Homo sapiens SYTL1 Synaptotagmin-like protein 1

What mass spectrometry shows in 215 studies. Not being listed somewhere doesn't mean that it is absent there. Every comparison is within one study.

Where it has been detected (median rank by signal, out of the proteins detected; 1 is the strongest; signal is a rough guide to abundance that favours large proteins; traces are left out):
  mammary xenograft tumor (Homo sapiens with Mus musculus); no. 800 of 8100 (1 study)
  SK-MEL-28 cells; no. 1300 of 11000 (1 study)
  blood neutrophils; no. 800 of 3500 (10 studies, middle half 640 to 930)
  AMO-1 cells; no. 1000 of 5300 (1 study)
  lung airway cells; no. 560 of 1500 (1 study)
  semen; no. 540 of 1300 (2 studies, 520 to 550)
  vertebra bone marrow; no. 1100 of 5400 (1 study)
  honeycomb cyst airway; no. 910 of 3500 (1 study)
  small airway; no. 810 of 2600 (1 study)
  sperm; no. 920 of 3300 (6 studies, 390 to 3100)
  neutrophils; no. 990 of 3100 (4 studies, 320 to 1500)
  TEX cells; no. 1500 of 6800 (1 study)
  prostate; no. 1300 of 4700 (2 studies, 880 to 1600)
  esophagus; no. 1300 of 4600 (4 studies, 1200 to 2500)
  sputum; no. 970 of 2600 (1 study)
  low-density neutrophils; no. 1100 of 3200 (1 study)
  exocrine pancreas; no. 1500 of 5800 (2 studies, 1200 to 1700)
  gingival crevicular fluid (Homo sapiens with microbial community); no. 960 of 2500 (1 study)
  epidermis of skin equivalent; no. 1300 of 3700 (1 study)
  epithelium overlying fibroblastic foci; no. 1100 of 2500 (1 study)
  leukemic stem/progenitor cells; no. 1900 of 7800 (1 study)
  epidermis; no. 1100 of 2400 (2 studies, 700 to 1400)
  intermediate monocytes; no. 1500 of 4100 (1 study)
  AML cells; no. 1700 of 5400 (2 studies, 1300 to 2100)
  pancreatic islets; no. 1800 of 5800 (2 studies, 1500 to 2200)
  AML blasts; no. 1800 of 5800 (2 studies, 890 to 2800)
  lung adenocarcinoma cells; no. 2000 of 7100 (2 studies, 1400 to 2700)
  esophageal epithelium; no. 1200 of 2500 (1 study)
  peripheral blood mononuclear cells; no. 1900 of 6100 (4 studies, 1500 to 3300)
  nasal epithelium ALI culture; no. 1700 of 4300 (1 study)
  skin organoid epidermis; no. 2200 of 7100 (1 study)
  nasal epithelium ALI culture (Homo sapiens with Severe acute respiratory syndrome coronavirus 2); no. 1700 of 4300 (1 study)
  bone marrow plasma cells; no. 1800 of 4400 (2 studies, 900 to 2600)
  pelvis bone marrow; no. 2000 of 5500 (1 study)
  pelvis; no. 2000 of 5400 (1 study)
  N/TERT-1 keratinocytes; no. 2300 of 6900 (1 study)
  mobilized peripheral blood CD34+ cells; no. 2600 of 8300 (1 study)
  CD4+CCR6+ T cells; no. 2000 of 5000 (1 study)
  acute myeloid leukemia cells; no. 1900 of 4300 (1 study)
  pancreatic neuroendocrine neoplasm; no. 2400 of 7000 (1 study)
  jejunal enteroids; no. 2400 of 6700 (1 study)
  MCF7 and T47D cells; no. 2500 of 7400 (1 study)
  CD8+ T cells; no. 1300 of 2100 (1 study)
  bronchoalveolar lavage fluid; no. 1700 of 3300 (2 studies, 1000 to 2400)
  organotypic epidermis; no. 2500 of 6700 (1 study)
  vertebra; no. 2300 of 5700 (1 study)
  prostate cancer organoids; no. 2600 of 7100 (1 study)
  SKM-1 cells; no. 2400 of 6000 (1 study)
  HBLAK cells; no. 1600 of 2400 (1 study)
  peripheral blood AML blasts; no. 2400 of 5500 (1 study)
  exocrine pancreas parenchyma; no. 2500 of 5900 (1 study)
  pancreas; no. 2400 of 5400 (4 studies, 1100 to 2900)
  stratum corneum; no. 2000 of 3500 (1 study)
  head and neck squamous cell carcinoma tumor; no. 3200 of 9200 (1 study)
  skin tumor; no. 2700 of 6500 (1 study)
  T cells; no. 2500 of 5300 (2 studies, 2100 to 2800)
  CD4+ T cells; no. 3000 of 7700 (2 studies, 2700 to 3200)
  patient-derived tumoroids; no. 2800 of 6600 (1 study)
  ovarian tumor; no. 3200 of 8900 (1 study)
  peripheral blood leukemia cells; no. 2600 of 5600 (3 studies, 2500 to 2800)
  HaCaT cells (Homo sapiens with Human alphaherpesvirus 1); no. 2800 of 6600 (1 study)
  Merkel cell carcinoma xenograft tumor (Homo sapiens with Mus musculus); no. 3600 of 11000 (1 study)
  OCI-AML2 cells; no. 2300 of 4400 (1 study)
  activated CD4+ T cells; no. 2000 of 3400 (1 study)
  memory T cells; no. 2600 of 5500 (1 study)
  skin; no. 2500 of 5000 (4 studies, 1900 to 3000)
  urothelial cells; no. 3100 of 7500 (1 study)
  tonsil; no. 2600 of 5000 (1 study)
  chronic lymphocytic leukemia cells; no. 2300 of 4000 (2 studies, 2100 to 2600)
  urothelial cells (Homo sapiens with BK polyomavirus); no. 3200 of 7500 (1 study)
  spleen; no. 2100 of 3200 (1 study)
  HaCaT cells; no. 3200 of 7500 (4 studies, 2100 to 4800)
  HL-60 cells; no. 2800 of 5600 (2 studies, 1800 to 3700)
  Ishikawa cells; no. 3100 of 6800 (1 study)
  colorectal tumor; no. 3800 of 10000 (1 study)
  LS180 cells; no. 4000 of 11000 (1 study)
  MDA-MB-415 cells; no. 2500 of 4000 (1 study)
  H441 cells; no. 3400 of 7600 (3 studies, 1500 to 3800)
  oral squamous cell carcinoma; no. 2600 of 4600 (1 study)
  CD34+ hematopoietic stem/progenitor cells; no. 3300 of 7000 (1 study)
  enteroids; no. 3200 of 6300 (1 study)
  colorectal adenoma; no. 3300 of 6300 (2 studies, 2600 to 3900)
  melanoma; no. 2900 of 4800 (1 study)
  naive T cells; no. 3100 of 5400 (1 study)
  CD8+ CAR-T cells; no. 3300 of 6400 (1 study)
  peripheral blood leukocytes; no. 2700 of 4100 (1 study)
  T47D cells; no. 3200 of 5900 (3 studies, 3100 to 3300)
  lung; no. 4200 of 9800 (2 studies, 3900 to 4500)
  MOLM-13 cells; no. 3700 of 7600 (2 studies, 2500 to 4900)
  MDA-MB-468 cells; no. 4500 of 11000 (1 study)
  keratinocytes; no. 2900 of 4600 (2 studies, 2500 to 3400)
  SU.86.86 cells; no. 3800 of 7900 (1 study)
  NCI-H1568 cells; no. 3700 of 7200 (1 study)
  skull; no. 3100 of 5100 (1 study)
  NB4 cells; no. 3400 of 6000 (1 study)
  skull bone marrow; no. 2900 of 4300 (1 study)
  breast tumor; no. 3100 of 4900 (3 studies, 3100 to 3200)
  transplanted colon organoids; no. 3700 of 6700 (1 study)
  bronchial epithelial cells; no. 3000 of 4600 (2 studies, 2400 to 3700)
  NCI-H660 cells; no. 4300 of 9500 (1 study)
  22Rv1 cells; no. 3900 of 7300 (1 study)
  VL-17A cells; no. 3600 of 6100 (1 study)
  OE33 cells; no. 3400 of 5500 (1 study)
  pancreatic tumor; no. 4200 of 8200 (2 studies, 3500 to 4800)
  HepG2 cells; no. 4200 of 8200 (1 study)
  breast; no. 4000 of 7300 (1 study)
  Jurkat cells; no. 4100 of 7200 (6 studies, 2700 to 4600)
  ME-1 cells; no. 3700 of 5800 (1 study)
  LNCaP AI cells; no. 4000 of 6700 (1 study)
  MCF7 cells; no. 4200 of 7200 (9 studies, middle half 3700 to 4600)
  bronchial epithelial cells (Homo sapiens with Severe acute respiratory syndrome-related coronavirus); no. 3600 of 5400 (1 study)
  VCaP cells; no. 4100 of 7100 (1 study)
  jejunal enterocytes; no. 3900 of 6200 (1 study)
  NALM-6 cells; no. 4500 of 8100 (1 study)
  T-ALL cells; no. 4300 of 7500 (1 study)
  lung tumor; no. 4200 of 6800 (2 studies, 4000 to 4300)
  Calu-3 cells; no. 4400 of 7400 (2 studies, 4100 to 4600)
  low-grade serous ovarian carcinoma cell lines; no. 3800 of 5500 (1 study)
  prostate cancer cells; no. 5000 of 9600 (1 study)
  TT cells; no. 4600 of 8100 (1 study)
  JeKo-1 cells; no. 3900 of 5500 (1 study)
  Calu-3 cells (Homo sapiens with Severe acute respiratory syndrome coronavirus 2); no. 4500 of 7500 (2 studies, 4100 to 5000)
  PLB-985 cells; no. 4000 of 5900 (1 study)
  cultured breast cell line; no. 4500 of 6900 (1 study)
  choroid plexus organoids; no. 4400 of 6300 (1 study)
  HT-29 cells; no. 5300 of 9100 (3 studies, 3400 to 6500)
  iPSC-derived microglia; no. 4500 of 6500 (1 study)
  MCF10A cells; no. 4700 of 7200 (3 studies, 2700 to 5800)
  metastatic pancreatic ductal adenocarcinoma tumor; no. 4700 of 7000 (1 study)
  K562 cells; no. 5100 of 8100 (1 study)
  MV4-11 cells; no. 4700 of 6700 (3 studies, 4100 to 5600)
  LNCaP cells; no. 5100 of 7600 (2 studies, 4300 to 6000)
  KBM-7 cells; no. 5100 of 7500 (1 study)
  colon organoids; no. 5100 of 7500 (1 study)
  HCT116 cells; no. 6200 of 11000 (1 study)
  cultured cancer cells; no. 5800 of 8300 (1 study)
  1321N1 cells; no. 6900 of 11000 (1 study)
  Huh7 cells; no. 7200 of 11000 (1 study)

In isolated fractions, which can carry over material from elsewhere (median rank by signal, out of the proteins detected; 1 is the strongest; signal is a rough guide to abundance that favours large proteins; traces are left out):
  seminal plasma, extracellular vesicles; no. 42 of 2200 (1 study)
  NCI-H358 tumoroids, extracellular matrix extract; no. 450 of 2500 (1 study)
  C91/PL cells, virions (Homo sapiens with Human T-lymphotropic virus 1); no. 410 of 2100 (1 study)
  urine, extracellular vesicles; no. 440 of 1700 (1 study)

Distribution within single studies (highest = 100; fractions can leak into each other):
  esophagus cancer cell lines 100, upper aerodigestive tract cancer cell lines 93, prostate cancer cell lines 64, haematopoietic and lymphoid cancer cell lines 58, down to autonomic ganglia cancer cell lines 5
  HCC1419 cells 100, T47D cells 82, MCF7 cells 38, HCC1143 cells 31, down to SUM149PT cells 19
  SUM185PE cells 100, HCC1937 cells 59, MDA-MB-453 cells 55, MDA-MB-468 cells 50, down to BT-549 cells 29
  SKM-1 cells 100, MOLM-13 cells 92, NB4 cells 46, ME-1 cells 39, down to ML-2 cells 7
  TALL-104 cells 100, PEER cells 65, BE-13 cells 56, LC4-1 cells 52, down to DND-41 cells 15
  SU.86.86 cells 100, TT cells 68, COR-L24 cells 17, KYSE-270 cells 5
  NOMO-1 cells 100, MOLM-16 cells 12

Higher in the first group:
  gefitinib (48 h) vs untreated, both with control siRNA — human A431 epidermoid carcinoma cells — 1.6-fold (n=3)
  term vs second trimester gestation — extracellular vesicles isolated from human amniotic fluid — 2.4-fold (n=6)
  auxin-induced UPF1 depletion (15 h) vs DMSO — human HCT116 cells with auxin-inducible degron-tagged UPF1 — 1.5-fold (n=5)
  auxin-induced UPF1 depletion (24 h) vs DMSO — human HCT116 cells with auxin-inducible degron-tagged UPF1 — 1.8-fold (n=4)
  venetoclax-azacitidine resistant subline vs parental — human HL-60 acute myeloid leukemia cells — 1.5-fold (n=4)
  PHD2 and GSTP1 double knockout vs control — human HT29 colorectal cancer cells — 1.8-fold (n=3)
  10 mM FAC vs untreated — human Huh7 hepatoma cells — 1.9-fold (n=4)
  10 mM FAC with copper vs untreated — human Huh7 hepatoma cells — 1.7-fold (n=4)
  induced hepatocytes vs iPSCs, both control — induced hepatocytes differentiated from human iPSCs in culture vs human induced pluripotent stem cells — quantified only in iHep control (n=5)
  day 1 vs day 0 of neuronal differentiation — H9 human embryonic stem cells differentiating into induced neurons by NGN2 induction — 2.2-fold (n=2)
  day 2 vs day 0 of neuronal differentiation — H9 human embryonic stem cells differentiating into induced neurons by NGN2 induction — 3.3-fold (n=2)
  day 4 vs day 0 of neuronal differentiation — H9 human embryonic stem cells differentiating into induced neurons by NGN2 induction — 6.6-fold (n=2)
  day 6 vs day 0 of neuronal differentiation — H9 human embryonic stem cells differentiating into induced neurons by NGN2 induction — 2.4-fold (n=2); this study has 2 more such comparisons
  Crohn's disease vs healthy control — intestinal biopsies (ileum or colon) from newly diagnosed, treatment-naive patients and healthy controls — 1.7-fold (n=67)
  day 17 of differentiation vs day 0 — human induced pluripotent stem cells differentiated into keratinocytes in culture — 8-fold (n=5)
  MYLIP knockdown vs non-targeting control — lysosomes isolated by Lyso-IP from human K562 CRISPRi cells (total lysosomal extract) — 3.7-fold (n=3)
  LNCaP prostate cancer cells vs benign RWPE-1 cells, both in MEM — human LNCaP prostate cancer cells vs human RWPE-1 benign prostate epithelial cells — 1.8-fold (n=3)
  10 nM R1881 vs ethanol vehicle — human LNCaP cells grown in charcoal-stripped serum medium — 2-fold (n=3)
  compound T (48 h) vs DMSO — human LNCaP cells — 1.8-fold (n=3)
  STARD7 shRNA knockdown vs control shRNA — human MCF7 breast cancer cells — 2.1-fold (n=3)
  long-term estrogen-deprived (LTED) cells in their own estrogen-free medium vs parental cells in normal medium — human MCF7 breast cancer cells — 1.7-fold (n=3)
  long-term estrogen deprivation vs parental regular medium — human MCF7 breast cancer cells — 2.2-fold (n=3)
  DOT1L inhibitor vs DMSO — human OCI-Ly8 diffuse large B cell lymphoma cells — 2.1-fold (n=4)
  EZH2 inhibitor vs DMSO — human OCI-Ly8 diffuse large B cell lymphoma cells — 2.7-fold (n=4)
  DOT1L inhibitor plus EZH2 inhibitor vs DMSO — human OCI-Ly8 diffuse large B cell lymphoma cells — 3.2-fold (n=4)
  5 uM brequinar (24 h) vs DMSO — human PaTu-8902 pancreatic cancer cells — 1.3-fold (n=3)
  500 nM brequinar (7 days) vs DMSO — human PaTu-8902 pancreatic cancer cells — 1.5-fold (n=3)
  PC3 prostate cancer cells vs benign RWPE-1 cells, both in MEM — human PC3 prostate cancer cells vs human RWPE-1 benign prostate epithelial cells — 3.8-fold (n=3)
  compound T (48 h) vs DMSO — human PC3 cells — 1.8-fold (n=3)
  CTCF degradation by IAA (48 h) vs untreated — human SEM B-cell acute lymphoblastic leukemia cells carrying an auxin-inducible degron on CTCF — 1.4-fold (n=3)
  EZH2 inhibitor vs DMSO — human SU-DHL-6 diffuse large B cell lymphoma cells — 1.5-fold (n=4)
  DOT1L inhibitor plus EZH2 inhibitor vs DMSO — human SU-DHL-6 diffuse large B cell lymphoma cells — 1.8-fold (n=4)
  TA shRNA knockdown vs wild type (10 days) — human WaGa Merkel cell carcinoma cells — 2-fold (n=3)
  etoposide-resistant WERI-ETOR vs parental WERI-RB1 — human WERI-RB1 retinoblastoma cells — 3.5-fold (n=5)

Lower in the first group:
  EBV infection (2 days) vs uninfected — primary B cells isolated from human peripheral blood and cultured — 1.6-fold (n=3)
  EBV infection (4 days) vs uninfected — primary B cells isolated from human peripheral blood and cultured — 3.2-fold (n=3)
  EBV infection (7 days) vs uninfected — primary B cells isolated from human peripheral blood and cultured — 3.3-fold (n=3)
  EBV infection (14 days) vs uninfected — primary B cells isolated from human peripheral blood and cultured — 2.8-fold (n=3)
  EBV infection (28 days) vs uninfected — primary B cells isolated from human peripheral blood and cultured — 3.9-fold (n=3)
  alpha variant SARS-CoV-2 (7 days) vs not infected — human Calu-3 lung adenocarcinoma cells — 1.4-fold (n=3)
  AML1-ETO-positive vs AML1-ETO-negative AML — CD34+ bone marrow cells from adults with acute myeloid leukemia — 3.8-fold (n=4)
  colorectal cancer vs adenoma — colorectal carcinoma tissue vs colorectal adenoma tissue — 2.5-fold (n=30)
  Barrett's esophagus vs normal esophagus — esophageal biopsies from humans — 2.4-fold (n=5)
  STIL vs FOXJ1-negative epithelium — laser-microdissected epithelial cells from human fallopian tube lesions and high-grade serous carcinoma — 1.8-fold (n=8)
  invasive carcinoma vs FOXJ1-negative epithelium — laser-microdissected epithelial cells from human fallopian tube lesions and high-grade serous carcinoma — 2.4-fold (n=6)
  gefitinib-resistant HCC827/GR vs parental HCC827 — human HCC827 lung adenocarcinoma cells — quantified only in HCC827 parental (n=3)
  BRG1 knockout after 8 months vs early time point — human HCT116 colorectal cancer cells — 2-fold (n=2)
  CB093 (24 h) vs DMSO — human HCT-116 colon cancer cells — 1.6-fold (n=4)
  10 µM DUBTAC A1 (48 h) vs DMSO — human Huh7 cells — 2.5-fold (n=3)
  apical-out suspension culture vs Matrigel culture, both in differentiation medium for 6 days — human jejunal enteroids derived from adult stem cells — 3.4-fold (n=4)
  fibrotic uninvolved airways vs non-fibrotic control airways — airway cells laser-microdissected from human lung tissue sections — 2.5-fold (n=6)
  fibrotic honeycomb airways vs non-fibrotic control airways — airway cells laser-microdissected from human lung tissue sections — 2.1-fold (n=6)
  large cell neuroendocrine carcinoma vs adenocarcinoma — early-stage non-small cell lung cancer tumours — 1.4-fold (n=10)
  tamoxifen-resistant (TAMR) vs parental, both serum-starved and unstimulated — human MCF7 breast cancer cells — 2.1-fold (n=3)
  CD44 siRNA knockdown vs control — human MDA-MB-468 breast cancer cells — 1.4-fold (n=3)
  H2O2 (60 min) vs untreated — chromatin fraction of human U2OS cells — quantified only in untreated (n=4)
  100 mM ethanol for 48 h vs untreated — human VL-17A cells (HepG2 derivative overexpressing alcohol dehydrogenase and CYP2E1) — 1.8-fold (n=5)

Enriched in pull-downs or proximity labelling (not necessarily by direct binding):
  nanoparticle set A enrichment vs no nanoparticles — human cerebrospinal fluid peptides in the flow-through of mixed-mode anion exchange glycopeptide enrichment — quantified only in Nanoparticle A (n=2)

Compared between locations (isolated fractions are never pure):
  membrane/organelle fraction vs cytosol, resting cells — Homo sapiens CD4+ T cells — 2.6-fold higher (n=3)
  cultured fibroblasts vs cultured keratinocytes — Homo sapiens — quantified only in keratinocytes (n=5)
  epithelium overlying fibroblastic foci vs IPF alveoli — laser-capture microdissected formalin-fixed lung tissue from humans — 3.6-fold higher (n=11)
  FOXJ1-positive vs FOXJ1-negative epithelium — laser-microdissected epithelial cells from human fallopian tube lesions and high-grade serous carcinoma — 1.7-fold higher (n=25)

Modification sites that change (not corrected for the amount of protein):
  S159 phosphorylation (Q8IYJ3): Salmonella infection (2 h) vs uninfected — human HCT116 cells — 1.6-fold higher (n=3)
  S231 phosphorylation (Q8IYJ3): 10% serum (10 min) vs untreated — human HaCaT cells — 4.1-fold lower (n=4)
  S357 phosphorylation (Q8IYJ3): additional 10% serum (10 min) vs untreated — human SU-DHL-4 cells — 4.6-fold lower (n=4)
  S392 phosphorylation (Q8IYJ3): hypoxia and glucose deprivation vs normoxia and glucose-replete — human 5637 bladder cancer cells — 2.7-fold higher (n=3)
  S392 phosphorylation (Q8IYJ3): 18 nM carfilzomib (24 h) vs DMSO — human MM.1S multiple myeloma cells — 5.4-fold higher (n=3)
  S392 phosphorylation (Q8IYJ3): lapatinib (24 h) vs DMSO — human OE19 oesophageal adenocarcinoma cells — 2.5-fold lower (n=3)
  S470 phosphorylation (Q8IYJ3): 10% serum (10 min) vs untreated — human BT-474 cells — 52-fold higher (n=4)